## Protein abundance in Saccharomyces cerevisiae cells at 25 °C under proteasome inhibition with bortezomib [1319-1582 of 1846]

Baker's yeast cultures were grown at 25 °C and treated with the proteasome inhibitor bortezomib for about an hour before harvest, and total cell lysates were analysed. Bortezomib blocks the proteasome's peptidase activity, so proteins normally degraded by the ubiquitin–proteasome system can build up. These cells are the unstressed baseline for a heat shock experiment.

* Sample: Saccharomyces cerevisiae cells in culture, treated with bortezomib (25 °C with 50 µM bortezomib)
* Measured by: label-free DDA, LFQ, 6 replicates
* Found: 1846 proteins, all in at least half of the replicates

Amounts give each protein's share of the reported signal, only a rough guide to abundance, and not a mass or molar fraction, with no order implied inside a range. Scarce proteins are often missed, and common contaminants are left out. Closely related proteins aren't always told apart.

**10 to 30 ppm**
* ACH1 (Acetyl-CoA hydrolase)
* ADH6 (NADP-dependent alcohol dehydrogenase 6)
* AIM36 (Altered inheritance of mitochondria protein 36, mitochondrial)
* AKL1 (Serine/threonine-protein kinase AKL1)
* ALG2 (Alpha-1,3/1,6-mannosyltransferase ALG2)
* ANT1 (Peroxisomal adenine nucleotide transporter 1)
* APM1 (AP-1 complex subunit mu-1-I)
* APM4 (AP-2 complex subunit mu)
* ARP8 (Actin-like protein ARP8)
* ATG19 (Autophagy-related protein 19)
* ATG7 (Ubiquitin-like modifier-activating enzyme ATG7)
* ATP25 (ATPase synthesis protein 25, mitochondrial)
* BEM4 (GTPase-GDP dissociation stimulator BEM4)
* BMS1 (Ribosome biogenesis protein BMS1)
* BNA1 (3-hydroxyanthranilate 3,4-dioxygenase)
* BUD14 (Bud site selection protein 14)
* BUD21 (U3 small nucleolar RNA-associated protein 16)
* BUD4 (Bud site selection protein 4)
* BZZ1 (Protein BZZ1)
* CAB3 (Coenzyme A biosynthesis protein 3)
* CAP1 (F-actin-capping protein subunit alpha)
* CBC2 (Nuclear cap-binding protein subunit 2)
* CBP3 (Protein CBP3, mitochondrial)
* CDC1 (Cell division control protein 1)
* CDS1 (Phosphatidate cytidylyltransferase)
* CEG1 (mRNA-capping enzyme subunit alpha)
* CET1 (mRNA-capping enzyme subunit beta)
* CKI1 (Choline kinase)
* CMK1 (Calcium/calmodulin-dependent protein kinase I)
* CMS1 (Protein CMS1)
* CNA1 (Serine/threonine-protein phosphatase 2B catalytic subunit A1)
* CNS1 (Hsp70/Hsp90 co-chaperone CNS1)
* COG3 (Conserved oligomeric Golgi complex subunit 3)
* COG4 (Conserved oligomeric Golgi complex subunit 4)
* COQ1 (Hexaprenyl pyrophosphate synthase, mitochondrial)
* COQ3 (Ubiquinone biosynthesis O-methyltransferase, mitochondrial)
* COT1 (Vacuolar zinc transporter COT1)
* CSR1 (Phosphatidylinositol transfer protein CSR1)
* CTR86 (Ataxin-10 homolog)
* CWP1 (Cell wall protein CWP1)
* DBF2 (Cell cycle protein kinase DBF2)
* DCP1 (mRNA-decapping enzyme subunit 1)
* DSD1 (D-serine dehydratase)
* DUG2 (Probable di- and tripeptidase DUG2)
* DUS3 (tRNA-dihydrouridine(47) synthase [NAD(P)(+)])
* EAF3 (Chromatin modification-related protein EAF3)
* EBS1 (Nonsense-mediated mRNA decay factor EBS1)
* ECM16 (Probable ATP-dependent RNA helicase DHR1)
* ENT4 (Epsin-4)
* ERG26 (Sterol-4-alpha-carboxylate 3-dehydrogenase ERG26, decarboxylating)
* FAT1 (Very long-chain fatty acid transport protein)
* FET5 (Iron transport multicopper oxidase FET5)
* FMN1 (Riboflavin kinase)
* FMP25 (Protein FMP25, mitochondrial)
* FMP52 (Protein FMP52, mitochondrial)
* FUN30 (ATP-dependent helicase FUN30)
* GCD7 (Translation initiation factor eIF2B subunit beta)
* GCN5 (Histone acetyltransferase GCN5)
* GCV2 (Glycine dehydrogenase (decarboxylating), mitochondrial)
* GET1 (Golgi to ER traffic protein 1)
* GGC1 (Mitochondrial GTP/GDP carrier protein 1)
* GIN4 (Serine/threonine-protein kinase GIN4)
* GLC8 (Protein GLC8)
* GLD1 (Golgi/endosome-localized DSC protein 1)
* GLE1 (mRNA export factor GLE1)
* GOR1 (Glyoxylate reductase 1)
* GTB1 (Glucosidase 2 subunit beta)
* HEH2 (Inner nuclear membrane protein HEH2)
* HEM13 (Oxygen-dependent coproporphyrinogen-III oxidase)
* HEM14 (Protoporphyrinogen oxidase)
* HEM4 (Uroporphyrinogen-III synthase)
* HFD1 (Fatty aldehyde dehydrogenase HFD1)
* HFI1 (SAGA complex subunit HFI1)
* HFM1 (ATP-dependent DNA helicase MER3)
* HMG1 (3-hydroxy-3-methylglutaryl-coenzyme A reductase 1)
* HMG2 (3-hydroxy-3-methylglutaryl-coenzyme A reductase 2)
* HPR1 (THO complex subunit HPR1)
* HXT3 (Low-affinity glucose transporter HXT3)
* IAH1 (Isoamyl acetate-hydrolyzing esterase)
* IMG1 (Large ribosomal subunit protein bL19m)
* IMG2 (Large ribosomal subunit protein mL49)
* IOC2 (ISWI one complex protein 2)
* ISN1 (IMP-specific 5'-nucleotidase 1)
* IST1 (Vacuolar protein sorting-associated protein IST1)
* KCS1 (Inositol hexakisphosphate kinase 1)
* KEX1 (Pheromone-processing carboxypeptidase KEX1)
* LOA1 (Lysophosphatidic acid:oleoyl-CoA acyltransferase 1)
* MAD1 (Spindle assembly checkpoint component MAD1)
* MAK3 (N-alpha-acetyltransferase 30)
* MCM2 (DNA replication licensing factor MCM2)
* MCR1 (NADH-cytochrome b5 reductase 2)
* MDV1 (Mitochondrial division protein 1)
* MIA40 (Mitochondrial intermembrane space import and assembly protein 40)
* MLF3 (Protein MLF3)
* MPD1 (Protein disulfide-isomerase MPD1)
* MRP7 (Large ribosomal subunit protein bL27m)
* MRPS8 (Small ribosomal subunit protein uS8m)
* MRX12 (MIOREX complex component 12)
* MUD1 (U1 small nuclear ribonucleoprotein A)
* MUD2 (Splicing factor MUD2)
* MYO3 (Myosin-3)
* NAR1 (Cytosolic Fe-S cluster assembly factor NAR1)
* NGG1 (SAGA complex subunit NGG1)
* NNR2 (ATP-dependent (S)-NAD(P)H-hydrate dehydratase)
* NOP16 (Nucleolar protein 16)
* NRD1 (Protein NRD1)
* NSA1 (Ribosome biogenesis protein NSA1)
* NSG1 (Protein NSG1)
* NUP1 (Nucleoporin NUP1)
* NUP188 (Nucleoporin NUP188)
* NUP42 (Nucleoporin NUP42)
* NUP53 (Nucleoporin NUP53)
* OLE1 (Acyl-CoA desaturase 1)
* PAM1 (Protein PAM1)
* PAN3 (PAN2-PAN3 deadenylation complex subunit PAN3)
* PAR32 (Protein PAR32)
* PCF11 (Protein PCF11)
* PEA2 (Protein PEA2)
* PET123 (Small ribosomal subunit protein mS26)
* PEX11 (Peroxisomal membrane protein PMP27)
* PEX25 (Peroxisomal membrane protein PEX25)
* PEX30 (Peroxisomal membrane protein PEX30)
* PGA3 (Plasma membrane-associated coenzyme Q6 reductase PGA3)
* PGD1 (Mediator of RNA polymerase II transcription subunit 3)
* PHA2 (Probable prephenate dehydratase)
* PHO81 (Phosphate system positive regulatory protein PHO81)
* PHO91 (Low-affinity phosphate transporter PHO91)
* PIH1 (Protein interacting with Hsp90 1)
* PIN4 (RNA-binding protein PIN4)
* PIR1 (Cell wall mannoprotein PIR1)
* PKC1 (Protein kinase C-like 1)
* POC4 (Proteasome chaperone 4)
* POM152 (Nucleoporin POM152)
* POS5 (NADH kinase POS5, mitochondrial)
* PPZ1 (Serine/threonine-protein phosphatase PP-Z1)
* PRI2 (DNA primase large subunit)
* PRP19 (Pre-mRNA-processing factor 19)
* PSY2 (Serine/threonine-protein phosphatase 4 regulatory subunit 3)
* PTC4 (Protein phosphatase 2C homolog 4)
* PTK2 (Serine/threonine-protein kinase PTK2/STK2)
* PUF4 (Pumilio homology domain family member 4)
* PUT2 (Delta-1-pyrroline-5-carboxylate dehydrogenase, mitochondrial)
* RAD27 (Flap endonuclease 1)
* RAD7 (DNA repair protein RAD7)
* RAS2 (Ras-like protein 2)
* RDH54 (DNA repair and recombination protein RDH54)
* REI1 (Cytoplasmic 60S subunit biogenesis factor REI1)
* RGD1 (RHO GTPase-activating protein RGD1)
* RGD2 (Rho-GTPase-activating protein RGD2)
* RKM1 (Ribosomal lysine N-methyltransferase 1)
* RKM4 (Ribosomal lysine N-methyltransferase 4)
* RKR1 (E3 ubiquitin-protein ligase listerin)
* RMD9 (RNA-binding protein RMD9, mitochondrial)
* RNT1 (Ribonuclease 3)
* RPB4 (DNA-directed RNA polymerase II subunit RPB4)
* RPC34 (DNA-directed RNA polymerase III subunit RPC6)
* RPN7 (26S proteasome regulatory subunit RPN7)
* RPP1A (Large ribosomal subunit protein P1A)
* RQC1 (Ribosome quality control complex subunit 1)
* RRB1 (Ribosome assembly protein RRB1)
* RRF1 (Ribosome-recycling factor, mitochondrial)
* RRP1 (Ribosomal RNA-processing protein 1)
* RRP43 (Exosome complex component RRP43)
* RSC2 (Chromatin structure-remodeling complex subunit RSC2)
* RSM10 (Small ribosomal subunit protein uS10m)
* RTF1 (RNA polymerase-associated protein RTF1)
* RTG1 (Retrograde regulation protein 1)
* RTT10 (tRNA (34-2'-O)-methyltransferase regulator RTT10)
* RUD3 (GRIP domain-containing protein RUD3)
* SAN1 (Protein SAN1)
* SAP185 (SIT4-associating protein SAP185)
* SAP190 (SIT4-associating protein SAP190)
* SBA1 (Co-chaperone protein SBA1)
* SDH2 (Succinate dehydrogenase [ubiquinone] iron-sulfur subunit, mitochondrial)
* SDO1 (Ribosome maturation protein SDO1)
* SDS23 (Protein SDS23)
* SDS24 (Protein SDS24)
* SDS3 (Transcriptional regulatory protein SDS3)
* SEC3 (Exocyst complex component SEC3)
* SEC5 (Exocyst complex component SEC5)
* SEC6 (Exocyst complex component SEC6)
* SED4 (Putative guanine nucleotide-exchange factor SED4)
* SEN1 (Helicase SEN1)
* SER3 (D-3-phosphoglycerate dehydrogenase 1)
* SET2 (Histone-lysine N-methyltransferase, H3 lysine-36 specific)
* SFB2 (SED5-binding protein 2)
* SGF29 (SAGA complex subunit SGF29)
* SHE2 (SWI5-dependent HO expression protein 2)
* SIN3 (Transcriptional regulatory protein SIN3)
* SKI2 (Antiviral helicase SKI2)
* SLH1 (RQC trigger complex helicase SLH1)
* SMM1 (tRNA-dihydrouridine(20) synthase [NAD(P)+])
* SMY1 (Kinesin-related protein SMY1)
* SNF12 (Transcription regulatory protein SNF12)
* SNT2 (E3 ubiquitin-protein ligase SNT2)
* SNX4 (Sorting nexin-4)
* SPO14 (Phospholipase D1)
* SPT15 (TATA-box-binding protein)
* SPT3 (SAGA complex subunit SPT3)
* SRC1 (Inner nuclear membrane protein SRC1)
* SST2 (Protein SST2)
* STE20 (Serine/threonine-protein kinase STE20)
* STT4 (Phosphatidylinositol 4-kinase STT4)
* STV1 (V-type proton ATPase subunit a, Golgi isoform)
* SUA5 (Threonylcarbamoyl-AMP synthase)
* SUM1 (Suppressor of mar1-1 protein)
* SWA2 (Auxilin-like clathrin uncoating factor SWA2)
* SWC4 (SWR1-complex protein 4)
* TAF11 (Transcription initiation factor TFIID subunit 11)
* TAF3 (Transcription initiation factor TFIID subunit 3)
* TAF4 (Transcription initiation factor TFIID subunit 4)
* TAH11 (Cell division cycle protein CDT1)
* TAN1 (tRNA acetyltransferase TAN1)
* TCO89 (Target of rapamycin complex 1 subunit TCO89)
* TFB1 (General transcription and DNA repair factor IIH subunit TFB1)
* TFC1 (Transcription factor tau 95 kDa subunit)
* TFG1 (Transcription initiation factor IIF subunit alpha)
* TLG2 (t-SNARE affecting a late Golgi compartment protein 2)
* TMA17 (Translation machinery-associated protein 17)
* TMA64 (Translation machinery-associated protein 64)
* TOP1 (DNA topoisomerase 1)
* TPM2 (Tropomyosin-2)
* TRL1 (tRNA ligase)
* TRM2 (tRNA (uracil(54)-C(5))-methyltransferase)
* TRM3 (tRNA (guanosine(18)-2'-O)-methyltransferase)
* TRS31 (Trafficking protein particle complex subunit 31)
* TRX3 (Thioredoxin-3, mitochondrial)
* TYW1 (S-adenosyl-L-methionine-dependent tRNA 4-demethylwyosine synthase)
* UBP1 (Ubiquitin carboxyl-terminal hydrolase 1)
* UBP14 (Ubiquitin carboxyl-terminal hydrolase 14)
* UBP2 (Ubiquitin carboxyl-terminal hydrolase 2)
* UBX2 (UBX domain-containing protein 2)
* UGA1 (4-aminobutyrate aminotransferase)
* UGO1 (Mitochondrial fusion and transport protein UGO1)
* UTP7 (U3 small nucleolar RNA-associated protein 7)
* VAM7 (Vacuolar morphogenesis protein 7)
* VBA4 (Vacuolar basic amino acid transporter 4)
* VID27 (Vacuolar import and degradation protein 27)
* VMS1 (tRNA endonuclease VMS1)
* VPS27 (Vacuolar protein sorting-associated protein 27)
* VTC5 (Vacuole transporter chaperone complex subunit 5)
* VTS1 (RNA-binding protein VTS1)
* WHI4 (Protein WHI4)
* YBP2 (YAP1-binding protein 2)
* YBR197C (Uncharacterized protein YBR197C)
* YDR391C (Uncharacterized protein YDR391C)
* YEL043W (Uncharacterized protein YEL043W)
* YGR111W (Uncharacterized protein YGR111W)
* YHR045W (Putative uncharacterized protein YHR045W)
* YHR097C (Uncharacterized protein YHR097C)
* YIP5 (Protein YIP5)
* YIR035C (Uncharacterized oxidoreductase YIR035C)
* YJL055W (LOG family protein YJL055W)
* YLR126C (Putative glutamine amidotransferase YLR126C)
* YLR460C/YCR102C (Uncharacterized protein YLR460C)
* YMC1 (Mitochondrial glycine transporter YMC1)
* YML082W (Putative cystathionine gamma-synthase YML082W)
* YMR196W (Uncharacterized protein YMR196W)
* YNL193W (Uncharacterized protein YNL193W)
* YPP1 (Cargo-transport protein YPP1)
* YPT10 (GTP-binding protein YPT10)
* YRB30 (Ran-specific GTPase-activating protein 30)
* YTM1 (Ribosome biogenesis protein YTM1)
* YUH1 (Ubiquitin carboxyl-terminal hydrolase YUH1)